**TG 22:1_18:2_22:5**

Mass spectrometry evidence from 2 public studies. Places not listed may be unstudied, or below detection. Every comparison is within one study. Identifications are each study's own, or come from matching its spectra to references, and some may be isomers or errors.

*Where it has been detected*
- liver (Mus musculus)  2 studies
- adrenal gland (Mus musculus)  1 study
- brown adipose tissue (Mus musculus)  1 study
- kidney (Mus musculus)  1 study